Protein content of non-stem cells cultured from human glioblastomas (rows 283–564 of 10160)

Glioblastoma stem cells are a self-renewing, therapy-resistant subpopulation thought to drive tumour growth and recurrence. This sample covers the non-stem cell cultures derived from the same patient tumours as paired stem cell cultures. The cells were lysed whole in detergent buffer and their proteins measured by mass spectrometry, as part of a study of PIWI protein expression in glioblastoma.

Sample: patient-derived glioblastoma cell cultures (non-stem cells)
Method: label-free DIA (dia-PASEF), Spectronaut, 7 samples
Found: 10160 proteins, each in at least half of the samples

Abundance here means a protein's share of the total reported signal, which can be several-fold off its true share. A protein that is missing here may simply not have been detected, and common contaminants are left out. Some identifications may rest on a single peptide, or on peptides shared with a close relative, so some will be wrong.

Rank,Gene,Accession,Name,Amount (%)
283,PRKCSH,P14314,Glucosidase 2 subunit beta,0.069
284,FSCN1,Q16658,Fascin,0.069
285,CCT5,P48643,T-complex protein 1 subunit epsilon,0.069
286,POTEKP,Q9BYX7,Putative beta-actin-like protein 3,0.068
287,PSMA6,P60900,Proteasome subunit alpha type-6,0.068
288,ACTR1A,P61163,Alpha-centractin,0.068
289,FKBP9,O95302,Peptidyl-prolyl cis-trans isomerase FKBP9,0.068
290,CMPK1,P30085,UMP-CMP kinase,0.067
291,ARHGDIA,P52565,Rho GDP-dissociation inhibitor 1,0.067
292,RPL30,P62888,Large ribosomal subunit protein eL30,0.067
293,CCT8,P50990,T-complex protein 1 subunit theta,0.067
294,PGRMC1,O00264,Membrane-associated progesterone receptor component 1,0.067
295,GNS,P15586,N-acetylglucosamine-6-sulfatase,0.067
296,SRSF1,Q07955,Serine/arginine-rich splicing factor 1,0.067
297,GLO1,Q04760,Lactoylglutathione lyase,0.067
298,EHD2,Q9NZN4,EH domain-containing protein 2,0.067
299,SERBP1,Q8NC51,SERPINE1 mRNA-binding protein 1,0.066
300,S100A6,P06703,Protein S100-A6,0.066
301,ILK,Q13418,Scaffold protein ILK,0.066
302,RAB10,P61026,Ras-related protein Rab-10,0.066
303,TFRC,P02786,Transferrin receptor protein 1,0.066
304,RPL18A,Q02543,Large ribosomal subunit protein eL20,0.065
305,RPS19,P39019,Small ribosomal subunit protein eS19,0.065
306,SH3BGRL,O75368,Adapter SH3BGRL,0.065
307,SETSIP,P0DME0,Protein SETSIP,0.064
308,HNRNPM,P52272,Heterogeneous nuclear ribonucleoprotein M,0.064
309,WARS1,P23381,"Tryptophan--tRNA ligase, cytoplasmic",0.064
310,COL1A2,P08123,Collagen alpha-2(I) chain,0.064
311,ST13,P50502,Hsc70-interacting protein,0.064
312,TRIM28,Q13263,Transcription intermediary factor 1-beta,0.064
313,LAMP1,P11279,Lysosome-associated membrane glycoprotein 1,0.064
314,RPL3,P39023,Large ribosomal subunit protein uL3,0.064
315,NQO1,P15559,NAD(P)H dehydrogenase [quinone] 1,0.063
316,FLNB,O75369,Filamin-B,0.063
317,FN1,P02751,Fibronectin,0.063
318,GBA1,P04062,Lysosomal acid glucosylceramidase,0.063
319,NPC2,P61916,NPC intracellular cholesterol transporter 2,0.063
320,HNRNPU,Q00839,Heterogeneous nuclear ribonucleoprotein U,0.063
321,PFKP,Q01813,"ATP-dependent 6-phosphofructokinase, platelet type",0.062
322,RPL6,Q02878,Large ribosomal subunit protein eL6,0.062
323,MAPK1,P28482,Mitogen-activated protein kinase 1,0.062
324,CBR1,P16152,Carbonyl reductase [NADPH] 1,0.062
325,ATP6V1A,P38606,V-type proton ATPase catalytic subunit A,0.062
326,SSR4,P51571,Translocon-associated protein subunit delta,0.062
327,AARS1,P49588,"Alanine--tRNA ligase, cytoplasmic",0.062
328,PSMA1,P25786,Proteasome subunit alpha type-1,0.062
329,TUBB2A,Q13885,Tubulin beta-2A chain,0.062
330,AKR1B1,P15121,Aldo-keto reductase family 1 member B1,0.062
331,PDIA4,P13667,Protein disulfide-isomerase A4,0.062
332,SEC11A,P67812,Signal peptidase complex catalytic subunit SEC11A,0.061
333,RPL9,P32969,Large ribosomal subunit protein uL6,0.061
334,PSMC2,P35998,26S proteasome regulatory subunit 7,0.061
335,TXNDC5,Q8NBS9,Thioredoxin domain-containing protein 5,0.061
336,MTHFD1,P11586,"C-1-tetrahydrofolate synthase, cytoplasmic",0.061
337,FOLR1,P15328,Folate receptor alpha,0.061
338,RPL29,P47914,Large ribosomal subunit protein eL29,0.061
339,PPP1CA,P62136,Serine/threonine-protein phosphatase PP1-alpha catalytic subunit,0.06
340,PEPD,P12955,Xaa-Pro dipeptidase,0.06
341,GSTM3,P21266,Glutathione S-transferase Mu 3,0.06
342,PSMA7,O14818,Proteasome subunit alpha type-7,0.06
343,VARS1,P26640,Valine--tRNA ligase,0.06
344,CCT7,Q99832,T-complex protein 1 subunit eta,0.059
345,P3H1,Q32P28,Prolyl 3-hydroxylase 1,0.059
346,SPTAN1,Q13813,"Spectrin alpha chain, non-erythrocytic 1",0.059
347,PHB1,P35232,Prohibitin 1,0.059
348,CYCS,P99999,Cytochrome c,0.059
349,ATP5MG,O75964,"ATP synthase F(0) complex subunit g, mitochondrial",0.059
350,RPL23,P62829,Large ribosomal subunit protein uL14,0.059
351,IARS1,P41252,"Isoleucine--tRNA ligase, cytoplasmic",0.059
352,ARL6IP5,O75915,PRA1 family protein 3,0.059
353,HNRNPD,Q14103,Heterogeneous nuclear ribonucleoprotein D0,0.058
354,ARCN1,P48444,Coatomer subunit delta,0.058
355,DNAJB4,Q9UDY4,DnaJ homolog subfamily B member 4,0.058
356,PLD3,Q8IV08,5'-3' exonuclease PLD3,0.058
357,XRCC5,P13010,X-ray repair cross-complementing protein 5,0.058
358,PTPA,Q15257,Serine/threonine-protein phosphatase 2A activator,0.058
359,ATP5PD,O75947,"ATP synthase peripheral stalk subunit d, mitochondrial",0.057
360,RAP1B,P61224,Ras-related protein Rap-1b,0.057
361,PABPC1,P11940,Polyadenylate-binding protein 1,0.056
362,P4HA1,P13674,Prolyl 4-hydroxylase subunit alpha-1,0.056
363,PPP2CA,P67775,Serine/threonine-protein phosphatase 2A catalytic subunit alpha isoform,0.056
364,ILF3,Q12906,Interleukin enhancer-binding factor 3,0.055
365,HADHA,P40939,"Trifunctional enzyme subunit alpha, mitochondrial",0.055
366,SPTBN1,Q01082,"Spectrin beta chain, non-erythrocytic 1",0.055
367,RHOC,P08134,Rho-related GTP-binding protein RhoC,0.055
368,RARS1,P54136,"Arginine--tRNA ligase, cytoplasmic",0.055
369,CAPZA1,P52907,F-actin-capping protein subunit alpha-1,0.055
370,UGP2,Q16851,UTP--glucose-1-phosphate uridylyltransferase,0.055
371,COPZ1,P61923,Coatomer subunit zeta-1,0.055
372,ATP2B4,P23634,Plasma membrane calcium-transporting ATPase 4,0.055
373,SFPQ,P23246,"Splicing factor, proline- and glutamine-rich",0.055
374,NAGK,Q9UJ70,N-acetyl-D-glucosamine kinase,0.054
375,SEC61G,P60059,Protein transport protein Sec61 subunit gamma,0.054
376,PTBP1,P26599,Polypyrimidine tract-binding protein 1,0.054
377,DDX5,P17844,Probable ATP-dependent RNA helicase DDX5,0.054
378,VKORC1,Q9BQB6,Vitamin K epoxide reductase complex subunit 1,0.053
379,USP14,P54578,Ubiquitin carboxyl-terminal hydrolase 14,0.053
380,RPL36,Q9Y3U8,Large ribosomal subunit protein eL36,0.053
381,NPM1,P06748,Nucleophosmin,0.053
382,PAFAH1B1,P43034,Platelet-activating factor acetylhydrolase IB subunit beta,0.053
383,PEA15,Q15121,Astrocytic phosphoprotein PEA-15,0.053
384,HSPB6,O14558,Heat shock protein beta-6,0.053
385,RPL28,P46779,Large ribosomal subunit protein eL28,0.053
386,USO1,O60763,General vesicular transport factor p115,0.052
387,AP2M1,Q96CW1,AP-2 complex subunit mu,0.052
388,ESYT1,Q9BSJ8,Extended synaptotagmin-1,0.052
389,U2AF1,Q01081,Splicing factor U2AF 35 kDa subunit,0.052
390,DHX9,Q08211,ATP-dependent RNA helicase A,0.052
391,RPL10,P27635,Large ribosomal subunit protein uL16,0.052
392,DDX3Y,O15523,ATP-dependent RNA helicase DDX3Y,0.052
393,GOT2,P00505,"Aspartate aminotransferase, mitochondrial",0.052
394,EZR,P15311,Ezrin,0.052
395,VAMP3,Q15836,Vesicle-associated membrane protein 3,0.052
396,PSMC3,P17980,26S proteasome regulatory subunit 6A,0.051
397,UBE2NL,Q5JXB2,Putative ubiquitin-conjugating enzyme E2 N-like,0.051
398,NAPA,P54920,Alpha-soluble NSF attachment protein,0.051
399,SRI,P30626,Sorcin,0.05
400,BSG,P35613,Basigin,0.05
401,FAM117A,Q9C073,Protein FAM117A,0.05
402,ATP6V1B2,P21281,"V-type proton ATPase subunit B, brain isoform",0.05
403,APEX1,P27695,DNA repair nuclease/redox regulator APEX1,0.05
404,GDI1,P31150,Rab GDP dissociation inhibitor alpha,0.05
405,IDH1,O75874,Isocitrate dehydrogenase [NADP] cytoplasmic,0.05
406,RPL5,P46777,Large ribosomal subunit protein uL18,0.05
407,NPEPPS,P55786,Puromycin-sensitive aminopeptidase,0.05
408,FHL2,Q14192,Four and a half LIM domains protein 2,0.049
409,CNDP2,Q96KP4,Cytosolic non-specific dipeptidase,0.049
410,RPL19,P84098,Large ribosomal subunit protein eL19,0.049
411,CSRP1,P21291,Cysteine and glycine-rich protein 1,0.049
412,GLUD1,P00367,"Glutamate dehydrogenase 1, mitochondrial",0.049
413,COMT,P21964,Catechol O-methyltransferase,0.049
414,CTNNA1,P35221,Catenin alpha-1,0.049
415,SCP2,P22307,Sterol carrier protein 2,0.049
416,RAB5A,P20339,Ras-related protein Rab-5A,0.049
417,FASN,P49327,Fatty acid synthase,0.049
418,HDLBP,Q00341,Vigilin,0.049
419,RPL32,P62910,Large ribosomal subunit protein eL32,0.049
420,LAP3,P28838,Cytosol aminopeptidase,0.049
421,VDAC3,Q9Y277,Non-selective voltage-gated ion channel VDAC3,0.048
422,RPS8,P62241,Small ribosomal subunit protein eS8,0.048
423,RPS16,P62249,Small ribosomal subunit protein uS9,0.048
424,PA2G4,Q9UQ80,Proliferation-associated protein 2G4,0.048
425,PYGB,P11216,"Glycogen phosphorylase, brain form",0.048
426,TGFB1I1,O43294,Transforming growth factor beta-1-induced transcript 1 protein,0.048
427,CAND1,Q86VP6,Cullin-associated NEDD8-dissociated protein 1,0.048
428,EIF3A,Q14152,Eukaryotic translation initiation factor 3 subunit A,0.047
429,SOD1,P00441,Superoxide dismutase [Cu-Zn],0.047
430,CYB5R3,P00387,NADH-cytochrome b5 reductase 3,0.047
431,RALA,P11233,Ras-related protein Ral-A,0.047
432,CCT2,P78371,T-complex protein 1 subunit beta,0.047
433,COPG2,Q9UBF2,Coatomer subunit gamma-2,0.047
434,FABP5,Q01469,Fatty acid-binding protein 5,0.047
435,ATP1A3,P13637,Sodium/potassium-transporting ATPase subunit alpha-3,0.047
436,ETFA,P13804,"Electron transfer flavoprotein subunit alpha, mitochondrial",0.047
437,PABPC1L,Q4VXU2,Polyadenylate-binding protein 1-like,0.046
438,RAB2A,P61019,Ras-related protein Rab-2A,0.046
439,PTGES3,Q15185,Prostaglandin E synthase 3,0.046
440,MOGS,Q13724,Mannosyl-oligosaccharide glucosidase,0.046
441,PDLIM1,O00151,PDZ and LIM domain protein 1,0.046
442,VAPA,Q9P0L0,Vesicle-associated membrane protein-associated protein A,0.046
443,FERMT2,Q96AC1,Fermitin family homolog 2,0.046
444,PSMA2,P25787,Proteasome subunit alpha type-2,0.046
445,AHCY,P23526,Adenosylhomocysteinase,0.046
446,CD63,P08962,CD63 antigen,0.045
447,CKB,P12277,Creatine kinase B-type,0.045
448,GET3,O43681,ATPase GET3,0.045
449,PFKL,P17858,"ATP-dependent 6-phosphofructokinase, liver type",0.045
450,NUDC,Q9Y266,Nuclear migration protein nudC,0.045
451,CAD,P27708,Multifunctional protein CAD,0.045
452,EPB41L2,O43491,Band 4.1-like protein 2,0.045
453,SLC25A6,P12236,ADP/ATP translocase 3,0.045
454,RPS23,P62266,Small ribosomal subunit protein uS12,0.045
455,RPL8,P62917,Large ribosomal subunit protein uL2,0.045
456,SEPTIN9,Q9UHD8,Septin-9,0.045
457,IPO5,O00410,Importin-5,0.045
458,CUTA,O60888,Protein CutA,0.044
459,CD44,P16070,CD44 antigen,0.044
460,COX7A2,P14406,"Cytochrome c oxidase subunit 7A2, mitochondrial",0.044
461,MYO1C,O00159,Unconventional myosin-Ic,0.044
462,NT5DC1,Q5TFE4,5'-nucleotidase domain-containing protein 1,0.044
463,UBE2N,P61088,Ubiquitin-conjugating enzyme E2 N,0.044
464,TARS1,P26639,"Threonine--tRNA ligase 1, cytoplasmic",0.044
465,COPE,O14579,Coatomer subunit epsilon,0.044
466,RPS10,P46783,Small ribosomal subunit protein eS10,0.044
467,MAP1A,P78559,Microtubule-associated protein 1A,0.044
468,CTTN,Q14247,Src substrate cortactin,0.044
469,PSMD11,O00231,26S proteasome non-ATPase regulatory subunit 11,0.044
470,LMCD1,Q9NZU5,LIM and cysteine-rich domains protein 1,0.043
471,GANAB,Q14697,Neutral alpha-glucosidase AB,0.043
472,AP2B1,P63010,AP-2 complex subunit beta,0.043
473,PGRMC2,O15173,Membrane-associated progesterone receptor component 2,0.043
474,COPS3,Q9UNS2,COP9 signalosome complex subunit 3,0.042
475,SEPTIN11,Q9NVA2,Septin-11,0.042
476,U2AF2,P26368,Splicing factor U2AF 65 kDa subunit,0.042
477,SERPINB6,P35237,Serpin B6,0.042
478,RPL11,P62913,Large ribosomal subunit protein uL5,0.042
479,PSMC5,P62195,26S proteasome regulatory subunit 8,0.042
480,PFN2,P35080,Profilin-2,0.042
481,STMN1,P16949,Stathmin,0.042
482,RPL17,P18621,Large ribosomal subunit protein uL22,0.042
483,NME1,P15531,Nucleoside diphosphate kinase A,0.042
484,TUBB8,Q3ZCM7,Tubulin beta-8 chain,0.042
485,RPL23A,P62750,Large ribosomal subunit protein uL23,0.042
486,GCN1,Q92616,Stalled ribosome sensor GCN1,0.042
487,HNRNPUL2,Q1KMD3,Heterogeneous nuclear ribonucleoprotein U-like protein 2,0.041
488,MTDH,Q86UE4,Protein LYRIC,0.041
489,UBE2D2,P62837,Ubiquitin-conjugating enzyme E2 D2,0.041
490,GLRX3,O76003,Glutaredoxin-3,0.041
491,IPO7,O95373,Importin-7,0.041
492,HLA-A,P04439,"HLA class I histocompatibility antigen, A alpha chain",0.041
493,DAP3,P51398,Small ribosomal subunit protein mS29,0.041
494,MRC2,Q9UBG0,C-type mannose receptor 2,0.041
495,TXNDC17,Q9BRA2,Thioredoxin domain-containing protein 17,0.041
496,LRPPRC,P42704,"Leucine-rich PPR motif-containing protein, mitochondrial",0.041
497,PRMT1,Q99873,Protein arginine N-methyltransferase 1,0.041
498,H1-3,P16402,Histone H1.3,0.041
499,RPS17,P08708,Small ribosomal subunit protein eS17,0.041
500,PHGDH,O43175,D-3-phosphoglycerate dehydrogenase,0.041
501,MYH10,P35580,Myosin-10,0.041
502,UGGT1,Q9NYU2,UDP-glucose:glycoprotein glucosyltransferase 1,0.04
503,LAMC1,P11047,Laminin subunit gamma-1,0.04
504,PITPNM1,O00562,Membrane-associated phosphatidylinositol transfer protein 1,0.04
505,MAPK3,P27361,Mitogen-activated protein kinase 3,0.04
506,LRRC47,Q8N1G4,Leucine-rich repeat-containing protein 47,0.04
507,COPB2,P35606,Coatomer subunit beta',0.04
508,NIBAN2,Q96TA1,Protein Niban 2,0.04
509,EIF6,P56537,Eukaryotic translation initiation factor 6,0.04
510,ITGA5,P08648,Integrin alpha-5,0.04
511,SRM,P19623,Spermidine synthase,0.04
512,YARS1,P54577,"Tyrosine--tRNA ligase, cytoplasmic",0.04
513,COLGALT1,Q8NBJ5,Procollagen galactosyltransferase 1,0.04
514,UBE2V1,Q13404,Ubiquitin-conjugating enzyme E2 variant 1,0.04
515,MATR3,P43243,Matrin-3,0.04
516,PRDX4,Q13162,Peroxiredoxin-4,0.04
517,NAP1L4,Q99733,Nucleosome assembly protein 1-like 4,0.039
518,ACAT1,P24752,"Acetyl-CoA acetyltransferase, mitochondrial",0.039
519,EHD3,Q9NZN3,EH domain-containing protein 3,0.039
520,ARPC2,O15144,Actin-related protein 2/3 complex subunit 2,0.039
521,RAB11B,Q15907,Ras-related protein Rab-11B,0.039
522,STT3A,P46977,Dolichyl-diphosphooligosaccharide--protein glycosyltransferase subunit STT3A,0.039
523,CSDE1,O75534,Cold shock domain-containing protein E1,0.039
524,ANXA4,P09525,Annexin A4,0.039
525,OAT,P04181,"Ornithine aminotransferase, mitochondrial",0.038
526,ASAH1,Q13510,Acid ceramidase,0.038
527,DDX3X,O00571,ATP-dependent RNA helicase DDX3X,0.038
528,SEC24D,O94855,Protein transport protein Sec24D,0.038
529,SQOR,Q9Y6N5,"Sulfide:quinone oxidoreductase, mitochondrial",0.038
530,LARS1,Q9P2J5,"Leucine--tRNA ligase, cytoplasmic",0.038
531,HSD17B12,Q53GQ0,Very-long-chain 3-oxoacyl-CoA reductase,0.038
532,ACTR3B,Q9P1U1,Actin-related protein 3B,0.038
533,RPS24,P62847,Small ribosomal subunit protein eS24,0.038
534,TAGLN3,Q9UI15,Transgelin-3,0.038
535,ARF4,P18085,ADP-ribosylation factor 4,0.038
536,NUTF2,P61970,Nuclear transport factor 2,0.038
537,CAPRIN1,Q14444,Caprin-1,0.038
538,EIF2S1,P05198,Eukaryotic translation initiation factor 2 subunit 1,0.038
539,RPL38,P63173,Large ribosomal subunit protein eL38,0.037
540,PICALM,Q13492,Phosphatidylinositol-binding clathrin assembly protein,0.037
541,SNX1,Q13596,Sorting nexin-1,0.037
542,RAC1,P63000,Ras-related C3 botulinum toxin substrate 1,0.037
543,SLC1A5,Q15758,Neutral amino acid transporter B(0),0.037
544,PRPS2,P11908,Ribose-phosphate pyrophosphokinase 2,0.037
545,SUPT16H,Q9Y5B9,FACT complex subunit SPT16,0.037
546,SEC22B,O75396,Vesicle-trafficking protein SEC22b,0.037
547,SSR3,Q9UNL2,Translocon-associated protein subunit gamma,0.037
548,ADH5,P11766,Alcohol dehydrogenase class-3,0.037
549,EPRS1,P07814,Bifunctional glutamate/proline--tRNA ligase,0.037
550,COPA,P53621,Coatomer subunit alpha,0.037
551,AP1B1,Q10567,AP-1 complex subunit beta-1,0.037
552,GLOD4,Q9HC38,Glyoxalase domain-containing protein 4,0.037
553,QARS1,P47897,Glutamine--tRNA ligase,0.037
554,TUFM,P49411,"Elongation factor Tu, mitochondrial",0.037
555,HEXA,P06865,Beta-hexosaminidase subunit alpha,0.037
556,PPA1,Q15181,Inorganic pyrophosphatase,0.036
557,C1orf198,Q9H425,Uncharacterized protein C1orf198,0.036
558,EIF4B,P23588,Eukaryotic translation initiation factor 4B,0.036
559,RHOA,P61586,Transforming protein RhoA,0.036
560,KIF5B,P33176,Kinesin-1 heavy chain,0.036
561,FRMPD3,Q5JV73,FERM and PDZ domain-containing protein 3,0.036
562,ATIC,P31939,Bifunctional purine biosynthesis protein ATIC,0.036
563,PPME1,Q9Y570,Protein phosphatase methylesterase 1,0.036
564,HSD17B10,Q99714,3-hydroxyacyl-CoA dehydrogenase type-2,0.036